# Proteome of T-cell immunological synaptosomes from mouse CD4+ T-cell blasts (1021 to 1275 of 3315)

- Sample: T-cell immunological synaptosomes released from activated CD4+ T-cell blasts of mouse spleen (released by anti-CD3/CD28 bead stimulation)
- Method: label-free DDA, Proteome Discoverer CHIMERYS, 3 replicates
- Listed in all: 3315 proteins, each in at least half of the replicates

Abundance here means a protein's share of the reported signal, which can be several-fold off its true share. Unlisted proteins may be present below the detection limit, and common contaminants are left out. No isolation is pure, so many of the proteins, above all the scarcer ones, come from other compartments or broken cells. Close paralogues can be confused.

| Gene | Abundance (ppm) | Usual location |
| --- | --- | --- |
| Maz | 60 | nucleus |
| Itgb1bp1 | 60 | nucleus and cytoplasm |
| Psmb2 | 60 | cytoplasm and nucleus |
| Nap1l1 | 59 | nucleus and cytoplasm |
| Hic2 | 59 | nucleus |
| Ssrp1 | 59 | nucleus and chromosome |
| Pum3 | 59 | nucleus and nucleolus |
| Os9 | 59 | endoplasmic reticulum |
| Piezo1 | 59 | endoplasmic reticulum and cell membrane |
| Xpo5 | 59 | nucleus and cytoplasm |
| Aprt | 59 | cytoplasm |
| Rpl35 | 58 | cytoplasm |
| Rps12 | 58 | nucleus and nucleolus |
| Csnk1g3 | 58 | cytoplasm |
| Wdr18 | 58 | nucleus and nucleolus |
| Zfr | 58 | nucleus and cytoplasm |
| Baz1b | 58 | nucleus |
| Exoc6 | 58 | cytoplasm and perinuclear region |
| Ttn | 58 | cytoplasm and nucleus |
| Rtcb | 58 | nucleus and cytoplasm |
| Nsf | 58 | cytoplasm |
| H2-Q7 | 58 | membrane |
| Psmb8 | 57 | cytoplasm and nucleus |
| Stt3a | 57 | endoplasmic reticulum |
| Fkbp1a | 57 | cytoplasm and cytosol |
| Rpl36 | 57 | cytoplasm and cytosol |
| Ralb | 57 | cell membrane and midbody |
| Rps17 | 57 | cytoplasm and nucleus |
| Terf2 | 57 | nucleus and chromosome |
| Ppp2r1b | 57 |  |
| Cse1l | 57 | cytoplasm and nucleus |
| Rgs14 | 57 | nucleus and pml body |
| Kif15 | 57 | cytoplasm and cytoskeleton |
| F2rl3 | 57 | cell membrane |
| Tuba1a | 57 | cytoplasm and cytoskeleton |
| Rnf213 | 57 | cytoplasm and cytosol |
| Lrrc8a | 56 | cell membrane and lysosome |
| Psmd11 | 56 |  |
| Kif11 | 56 | cytoplasm and cytoskeleton |
| Rbbp7 | 56 | nucleus |
| Polr2a | 56 | nucleus and cytoplasm |
| Riox2 | 56 | nucleus and nucleolus |
| Ogt | 56 | cytoplasm and nucleus |
| Gsk3b | 56 | cytoplasm and nucleus |
| Cyfip1 | 56 | cytoplasm and perinuclear region |
| Ppp1cb | 56 | cytoplasm and nucleus |
| Eif3e | 56 | cytoplasm and nucleus |
| Mars1 | 56 | cytoplasm and cytosol |
| Ckb | 56 | cytoplasm and cytosol |
| Septin2 | 56 | cytoplasm and cytoskeleton |
| Raly | 55 | nucleus |
| Sod2 | 55 | mitochondrion |
| Oxsr1 | 55 | cytoplasm |
| Rin3 | 55 | cytoplasm and cytoplasmic vesicle |
| Hmgb2 | 55 | nucleus and chromosome |
| Khnyn | 55 |  |
| Ccdc69 | 55 | cytoplasm and cytoskeleton |
| P2ry10 | 55 | cell membrane |
| Acot7 | 55 | cytoplasm and cytosol |
| Top1 | 55 | nucleus and nucleolus |
| Blvra | 55 | cytoplasm and cytosol |
| Gpx4 | 55 | mitochondrion and cytoplasm |
| Rock1 | 55 | cytoplasm and cytoskeleton |
| Atp2a2 | 54 | endoplasmic reticulum and sarcoplasmic reticulum membrane |
| Eif4g1 | 54 | cytoplasm and nucleus |
| Dek | 54 | nucleus |
| Vsir | 54 | cell membrane |
| Mical1 | 54 | cytoplasm and cytoskeleton |
| Slc19a1 | 54 | cell membrane and apical cell membrane |
| Capn5 | 54 |  |
| Acad9 | 54 | mitochondrion |
| Ube3a | 54 | cytoplasm and nucleus |
| Eml2 | 53 | cytoplasm and cytoskeleton |
| Cd69 | 53 | cell membrane |
| Ddost | 53 | endoplasmic reticulum |
| Aip | 53 | cytoplasm |
| Blmh | 53 | cytoplasm and cytoplasmic granule |
| Hnrnpd | 53 | nucleus and cytoplasm |
| Akr7a2 | 53 | mitochondrion and Golgi |
| Cbl | 53 | cytoplasm and cell membrane |
| Rab22a | 53 | endosome membrane and cell membrane |
| Birc6 | 53 | Golgi and endosome |
| Gss | 53 |  |
| Prkca | 53 | cytoplasm and cell membrane |
| Gemin5 | 52 | nucleus and nucleoplasm |
| Irgm2 | 52 | cytoplasmic vesicle membrane and Golgi |
| Aqp9 | 52 | cell membrane and basolateral cell membrane |
| Ubr5 | 52 | nucleus and cytoplasm |
| Aimp2 | 52 | cytoplasm and cytosol |
| Glod4 | 52 | mitochondrion |
| Ociad1 | 52 | endosome |
| Hnrnpul2 | 52 | nucleus |
| Sla | 52 | cytoplasm and endosome |
| Txnip | 52 | cytoplasm |
| Ddx21 | 52 | nucleus and nucleolus |
| Actl6a | 52 | nucleus |
| Glb1 | 51 | lysosome |
| Ddhd2 | 51 | cytoplasm and cytosol |
| Hnrnph1 | 51 | nucleus and nucleoplasm |
| Tut4 | 51 | nucleus and cytoplasm |
| Qdpr | 51 |  |
| Kif5b | 51 | cytoplasm and cytoskeleton |
| Upf1 | 51 | cytoplasm and p-body |
| Sbds | 50 | cytoplasm and nucleus |
| Mtap | 50 | cytoplasm and nucleus |
| Armc8 | 50 | nucleus and cytoplasm |
| Yipf3 | 50 | cell membrane and Golgi |
| Sash3 | 50 |  |
| Naa15 | 50 | cytoplasm and nucleus |
| Acss1 | 50 | mitochondrion |
| Eif3f | 50 | cytoplasm |
| Snrnp70 | 50 | nucleus and nucleoplasm |
| Thg1l | 50 | cytoplasm and mitochondrion |
| Slfn1 | 50 | cytoplasm and nucleus |
| Rab27a | 50 | membrane and melanosome |
| Tmem154 | 50 | membrane |
| B4galnt1 | 50 | Golgi |
| Ptgir | 49 | cell membrane |
| Gpsm3 | 49 | cytoplasm |
| Slc31a1 | 49 | cell membrane and early endosome membrane |
| S1pr4 | 49 | cell membrane |
| Map6 | 49 | cytoplasm and cytoskeleton |
| Igtp | 49 | endoplasmic reticulum and cytoplasmic vesicle membrane |
| Usp5 | 49 | cytoplasm and stress granule |
| Gpr171 | 49 | cell membrane |
| Slc1a4 | 49 | membrane and melanosome |
| Psen1 | 49 | endoplasmic reticulum and Golgi |
| Sipa1l1 | 49 | cytoplasm and cytoskeleton |
| Farp1 | 49 | cell membrane and synapse |
| Dnajc9 | 49 | nucleus and cytoplasm |
| Myo1f | 49 |  |
| Sh2d1a | 48 | cytoplasm |
| Trim28 | 48 | nucleus |
| Ugp2 | 48 | cytoplasm |
| Kbtbd11 | 48 |  |
| Pmm2 | 48 | cytoplasm |
| Sec31a | 48 | cytoplasm and cytoplasmic vesicle |
| Magoh | 48 | nucleus and cytoplasm |
| Usp14 | 48 | cytoplasm and cell membrane |
| Cox4i1 | 48 | mitochondrion |
| Xrcc6 | 48 | nucleus and chromosome |
| Tomm34 | 48 | cytoplasm and mitochondrion |
| Dip2a | 47 | cell membrane and mitochondrion |
| Psmd8 | 47 |  |
| Lap3 | 47 | cytoplasm |
| Psmd14 | 47 |  |
| Ptpa | 47 | cytoplasm and nucleus |
| Nans | 47 | cytoplasm |
| Nup98 | 47 | nucleus and nuclear pore complex |
| Rpl36a | 47 | cytoplasm |
| Snap29 | 47 | cytoplasm and Golgi |
| Abcc4 | 47 | basolateral cell membrane and apical cell membrane |
| Prkaa1 | 47 | cytoplasm and nucleus |
| Zdhhc20 | 47 | Golgi and cell membrane |
| Dock9 | 47 | endomembrane system |
| Stk39 | 47 | cytoplasm and nucleus |
| Bcs1l | 47 | mitochondrion |
| Tmed9 | 46 | endoplasmic reticulum and Golgi |
| Psmc2 | 46 | cytoplasm |
| Hmbs | 46 | cytoplasm and cytosol |
| Rpn2 | 46 | endoplasmic reticulum |
| Wdr11 | 46 | cytoplasm and cytoskeleton |
| Rps24 | 46 | cytoplasm and nucleus |
| Atp1b1 | 45 | cell membrane and apical cell membrane |
| Pdia6 | 45 | endoplasmic reticulum and cell membrane |
| Calhm6 | 45 | cell membrane |
| Cstf3 | 45 | nucleus |
| Cxcr3 | 45 | cell membrane |
| Rps19 | 45 | cytoplasm and nucleus |
| Srrt | 45 | nucleus and nucleoplasm |
| Pi4k2b | 45 | cytoplasm and cytosol |
| Srsf7 | 45 | nucleus and cytoplasm |
| Vta1 | 45 | cytoplasm and endosome membrane |
| Ttyh3 | 45 | cell membrane |
| Uchl1 | 45 | cytoplasm and endoplasmic reticulum |
| Tpx2 | 45 | nucleus and cytoplasm |
| QNG1 | 45 |  |
| Ssb | 45 | nucleus |
| Nt5c3b | 45 | cytoplasm |
| Ppat | 45 |  |
| Prmt5 | 45 | cytoplasm and nucleus |
| Nob1 | 45 | nucleus |
| Arid1a | 45 | nucleus |
| Prkaca | 45 | cytoplasm and cell membrane |
| Smarcd2 | 45 | nucleus |
| Hectd1 | 45 |  |
| Plxnb2 | 44 | cell membrane |
| Rpl31 | 44 | cytoplasm |
| Crip1 | 44 |  |
| H1-5 | 44 | nucleus and chromosome |
| Ruvbl1 | 44 | nucleus and nucleoplasm |
| Arcn1 | 44 | cytoplasm and Golgi |
| Fxyd5 | 44 | cell membrane and basolateral cell membrane |
| Gne | 44 | cytoplasm and cytosol |
| Snrpd1 | 44 | cytoplasm and cytosol |
| Eif2s2 | 44 | cytoplasm and cytosol |
| Atp13a3 | 43 | recycling endosome membrane and early endosome membrane |
| Ppil1 | 43 | nucleus |
| Mri1 | 43 | cytoplasm and nucleus |
| Maff | 43 | nucleus |
| Unc13d | 43 | cytoplasm and membrane |
| Abcf2 | 43 |  |
| Ltb4r | 43 | cell membrane |
| Lilrb4a | 43 | cell membrane |
| Csnk1a1 | 43 | cytoplasm and cytoskeleton |
| Ddx19a | 43 | cytoplasm and nucleus |
| Psmd12 | 43 |  |
| Gsto1 | 43 | cytoplasm and cytosol |
| Vps25 | 43 | cytoplasm and endosome membrane |
| Tmed2 | 42 | cytoplasmic vesicle membrane and cytoplasmic vesicle |
| Rps15 | 42 | cytoplasm |
| Napg | 42 | membrane and Golgi |
| Tbcd | 42 | cell junction and tight junction |
| Eef1b | 42 |  |
| Aldoc | 42 |  |
| Prkcb | 42 | cytoplasm and nucleus |
| Hnrnpf | 42 | nucleus and nucleoplasm |
| Gmps | 42 | cytoplasm and cytosol |
| Acp1 | 42 | cytoplasm |
| Prkar1a | 42 | cell membrane |
| Mta2 | 41 | nucleus |
| Tyms | 41 | nucleus and cytoplasm |
| Niban2 | 41 | cytoplasm and cytosol |
| Rbm39 | 41 | nucleus |
| Tnip1 | 41 | cytoplasm and nucleus |
| Carmil2 | 41 | cytoplasm and cytoskeleton |
| Nif3l1 | 41 | cytoplasm and nucleus |
| Dut | 41 | nucleus |
| Bax | 41 | mitochondrion and cytoplasm |
| Arhgap15 | 41 | cytoplasm and membrane |
| Psmb3 | 41 | cytoplasm and nucleus |
| Abca7 | 41 | cell membrane and Golgi |
| Ptbp3 | 41 |  |
| Map3k7 | 41 | cytoplasm and cell membrane |
| Rap1gds1 | 40 | cytoplasm and cytosol |
| Prpf6 | 40 | nucleus and nucleoplasm |
| Pgls | 40 | cytoplasm |
| Lypla1 | 40 | cytoplasm and cell membrane |
| Traf5 | 40 | cytoplasm and cytosol |
| Psmb4 | 40 | cytoplasm and nucleus |
| Hnrnpc | 40 | nucleus |
| Dctn1 | 40 | cytoplasm and cytoskeleton |
| Flii | 40 | nucleus and cytoplasm |
| Zdhhc18 | 40 | Golgi |
| Chmp1a | 40 | cytoplasm and endosome membrane |
| Daam1 | 40 | cytoplasm and cytoskeleton |
| Rras | 40 | cell membrane |
| Llgl1 | 40 | early endosome membrane and Golgi |
| Gnpda1 | 40 | cytoplasm |
| Bcap31 | 40 | endoplasmic reticulum |
| Atp5po | 40 | mitochondrion |
| Slc52a2 | 39 | cell membrane |
| Plcg1 | 39 | cell projection and lamellipodium |
| Sppl2a | 39 | late endosome membrane and lysosome |
| Ctsd | 39 | lysosome and melanosome |